Title: Staphylococcus aureus Uncharacterized leukocidin-like protein 1 (SAUSA300_1974) [Q2FFA3]

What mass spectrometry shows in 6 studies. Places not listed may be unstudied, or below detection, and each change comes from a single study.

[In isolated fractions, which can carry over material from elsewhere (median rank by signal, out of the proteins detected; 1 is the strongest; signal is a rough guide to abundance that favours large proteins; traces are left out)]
* cultured cells, culture medium  no. 24 of 950 (2 studies, 7 to 42)

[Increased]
* cells of Staphylococcus aureus USA300 LAC grown in TSB | 16 h vs 3 h of growth | 2.8x (n=4)
* secreted proteins from Staphylococcus aureus USA300 LAC cultures grown in TSB | 6 h vs 3 h of growth | 4.9x (n=4)
* secreted proteins from Staphylococcus aureus USA300 LAC cultures grown in TSB | 16 h vs 3 h of growth | 2.2x (n=4)
* Staphylococcus aureus USA300 JE2 cultures in BHI broth | cefazolin (16 µg/mL) vs untreated | quantified only in cefazolin (n=3)
* Staphylococcus aureus JE2 (MRSA) cultures grown on agar | growth in milk vs growth on bovine serum | 11x (n=5)

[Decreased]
* secreted proteins (TCA-precipitated culture supernatant) of Staphylococcus aureus USA300 LAC grown in TSB for 15 h | xdrA mutant vs wild type, stationary phase (15 h) | 3.3x (n=3)
* Staphylococcus aureus USA300 LAC wild-type cells grown in TSB | 500 µM 2,2-dipyridyl (6 h) vs untreated | 1.9x (n=3)
* Staphylococcus aureus USA300 Lac (JE2) cells | 6 µM L15 (5 h) vs DMSO | 2.3x (n=4)
* Staphylococcus aureus JE2 (MRSA) cultures grown on agar | growth on bovine serum vs growth on BHI | 14x (n=5)